# 1-phosphatidylinositol 4,5-bisphosphate phosphodiesterase epsilon-1 (PLCE1), Homo sapiens [Q9P212]

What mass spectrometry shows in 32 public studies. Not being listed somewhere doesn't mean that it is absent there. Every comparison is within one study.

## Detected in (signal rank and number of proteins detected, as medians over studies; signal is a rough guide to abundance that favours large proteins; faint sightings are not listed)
  colon organoids  rank 1100 of 6800 (1 study)
  BT-549 cells  rank 2900 of 7500 (1 study)
  iPSC-derived cardiomyocytes  rank 3700 of 11000 (1 study)
  D283 Med cells  rank 3800 of 9600 (1 study)
  retinal pigment epithelium  rank 3400 of 7100 (1 study)
  iPSC-derived retinal pigment epithelium  rank 3700 of 7600 (1 study)
  NCI-H292 cells  rank 3300 of 6000 (1 study)
  enteroids  rank 4000 of 6300 (1 study)
  PANC-1 cells  rank 4800 of 8500 (2 studies, 4700 to 4800)
  PC-3 cells  rank 5100 of 9000 (1 study)
  A-498 cells  rank 5200 of 7400 (1 study)
  Huh7 cells  rank 7600 of 11000 (1 study)
  HEK293 cells  rank 7600 of 11000 (1 study)

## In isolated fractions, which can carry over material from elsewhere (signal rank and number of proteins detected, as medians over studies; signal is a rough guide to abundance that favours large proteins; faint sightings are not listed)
  retinal pigment epithelium, mitochondria-enriched fraction  rank 1000 of 4100 (1 study)

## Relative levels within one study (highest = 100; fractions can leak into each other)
  HCC1569 cells 100, BT-549 cells 66, SK-BR-3 cells 49, HCC1187 cells 39, down to LCC2 cells 19
  T47D cells 100, CAL-51 cells 58, HCC1143 cells 52, MDA-MB-157 cells 39, down to MCF7 cells 24
  BT-549 cells 100, HCC1599 cells 86, HCC2157 cells 79, MDA-MB-468 cells 63, down to SUM185PE cells 50

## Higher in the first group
  gefitinib (48 h) vs untreated, both with control siRNA, in human A431 epidermoid carcinoma cells: 1.4× (n=3)
  gefitinib (48 h) vs untreated, both with BCL6 siRNA, in human A431 epidermoid carcinoma cells: 1.4× (n=3)
  differentiated cells vs stem cells, in differentiated epithelial cells of human colon organoids grown in vitro vs stem cells of human colon organoids grown in vitro: 1.9× (n=3)
  embryoid body differentiation vs undifferentiated stem cells, in embryoid bodies differentiated from human H9 embryonic stem cells vs human H9 embryonic stem cells: 1.6× (n=3)
  non-peripartum cardiomyopathy vs healthy donors, in left ventricular myocardium of adult women: 1.8× (n=4)
  day 4 of differentiation vs day 0 iPSCs, in human Ff-I01 iPSCs differentiated into hepatocyte-like cells in 2D culture: 6.2× (n=2)
  day 7 of differentiation vs day 0 iPSCs, in human Ff-I01 iPSCs differentiated into hepatocyte-like cells in 2D culture: 4× (n=3)
  day 9 of differentiation vs day 0 iPSCs, in human Ff-I01 iPSCs differentiated into hepatocyte-like cells in 2D culture: 4.9× (n=3)
  day 11 of differentiation vs day 0 iPSCs, in human Ff-I01 iPSCs differentiated into hepatocyte-like cells in 2D culture: 7.9× (n=3); this study has 3 more such comparisons
  differentiation day 3 (72 h) vs proliferating myoblasts (day -1), in immortalized human KM155C25 skeletal muscle satellite cells: 1.7× (n=3)
  differentiation day 4 (96 h) vs proliferating myoblasts (day -1), in immortalized human KM155C25 skeletal muscle satellite cells: 2.4× (n=3)
  differentiation for 10 days vs undifferentiated, wild type, in human SH-SY5Y neuroblastoma cells: 2× (n=3)
  500 nM decitabine vs untreated, in human SKOV3-IP1 ovarian cancer cells: 25× (n=3)
  2% DMSO vs N2B27 medium without DMSO, in human naive pluripotent stem cells differentiated in 2D culture toward trophectoderm: 2.1×

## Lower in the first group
  development group (neonates and infants) vs children and adults, in brain microvessels isolated from post-mortem human cortex: 2.8× (n=10)
  PRLX-93936 (500 nM, 10 h) vs DMSO, in human PANC-1 pancreatic cancer cells: 1.6× (n=3)
  day 59 duct-like organoids vs day 13 pancreatic progenitors, in pancreatic cells differentiated in vitro from human embryonic stem cell line HUES8: 1.4× (n=3)
  compound T (48 h) vs DMSO, in human PC3 cells: 1.7× (n=3)
  day 3 vs day 0 of neuronal induction, 3D culture, in human ReNcell neural stem cells differentiated into neurons: 2.5× (n=2)
  day 8 vs day 0 of neuronal induction, 3D culture, in human ReNcell neural stem cells differentiated into neurons: 1.9× (n=2)
  day 18 vs day 0 of neuronal induction, 3D culture, in human ReNcell neural stem cells differentiated into neurons: 1.9× (n=2)
  12 h after enzymatic dissociation vs undissociated monolayer, in human induced pluripotent stem cell-derived retinal pigment epithelium monolayers: 1.3× (n=3)
  reconditioning with whole blood vs decellularized, in tissue-engineered human veins: 1.3× (n=15)

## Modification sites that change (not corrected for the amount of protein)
  S1151 phosphorylation (Q9P212): 10% serum (10 min) vs untreated, in human ML-1 cells: 62× higher (n=4)
  S1191 phosphorylation (Q9P212): 10% serum (10 min) vs untreated, in human ML-1 cells: 4.8× higher (n=4)
  S1688 phosphorylation (Q9P212): 10% serum (10 min) vs untreated, in human ML-1 cells: 4.6× higher (n=4)
  S1688 phosphorylation (Q9P212): DYRK1B-SFB overexpression (doxycycline, 36 h) vs DYRK1B control line, in human RPE1 epithelial cells: 1.6× higher (n=2)
  S1709 phosphorylation (Q9P212): DYRK1A(WT)-SFB overexpression vs parental, in human RPE-1 retinal pigment epithelial cells: 1.5× higher (n=4)
  S1709 phosphorylation (Q9P212): kinase-dead DYRK1A(K188R)-SFB vs wild-type DYRK1A-SFB overexpression, in human RPE-1 retinal pigment epithelial cells: 1.3× lower (n=4)
  S490 phosphorylation (Q9P212): 10% serum (10 min) vs untreated, in human DLD-1 cells: 1.5× lower (n=4)
  T2297 phosphorylation (Q9P212): USP7 inhibitor (4 h) vs untreated, in human retinal pigment epithelial cells: 1.4× lower (n=2)
  T2297 phosphorylation (Q9P212): okadaic acid vs untreated, in human retinal pigment epithelial cells: 1.6× lower (n=3)